GC (Gc-globulin) in Canis lupus

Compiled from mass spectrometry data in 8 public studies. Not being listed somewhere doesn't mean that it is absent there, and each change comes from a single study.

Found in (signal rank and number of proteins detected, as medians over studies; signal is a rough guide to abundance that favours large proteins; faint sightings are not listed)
cerebrospinal fluid  #18 of 1000 (1 study)
blood plasma  #13 of 220 (1 study)
mammary gland stroma  #61 of 160 (1 study)
bone  #70 of 110 (1 study)
mammary tumor  #880 of 2000 (1 study)

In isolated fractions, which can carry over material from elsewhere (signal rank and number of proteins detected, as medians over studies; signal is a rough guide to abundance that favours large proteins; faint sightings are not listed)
cerebrospinal fluid, depleted of abundant proteins  #15 of 1100 (1 study)
cerebrospinal fluid, SEC fraction 5  #37 of 1200 (1 study)
cerebrospinal fluid, extracellular vesicles  #73 of 1300 (1 study)
blood serum, depleted of abundant proteins  #68 of 370 (1 study)
distal colon, mucus  #250 of 3600 (1 study)
cerebrospinal fluid, SEC fraction 4  #160 of 1100 (1 study)
cecum, mucus  #250 of 2700 (1 study)
proximal colon, mucus  #280 of 3200 (1 study)
duodenum, mucus  #400 of 3300 (1 study)
ileum, mucus  #450 of 3100 (1 study)
jejunum, mucus  #590 of 3500 (1 study)

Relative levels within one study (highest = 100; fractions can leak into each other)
fractions of cerebrospinal fluid: depleted of abundant proteins 100, whole 90, SEC fraction 5 24, extracellular vesicles 13, down to SEC fraction 4 4

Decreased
complicated babesiosis vs healthy — serum of domestic dogs — 1.5-fold (n=14)
cancer-associated stroma vs matched normal stroma — laser-capture microdissected stroma of canine simple mammary carcinoma tissue — 1.8-fold (n=14)

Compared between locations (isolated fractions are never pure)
SEC fraction 3 (EV-enriched) vs intact CSF — pooled cerebrospinal fluid from dogs — 6.8-fold lower (n=3)
SEC fraction 3 vs SEC fraction 4 — pooled cerebrospinal fluid from dogs — 2.3-fold higher (n=3)
SEC fraction 3 vs SEC fraction 5 — pooled cerebrospinal fluid from dogs — 2.2-fold lower (n=3)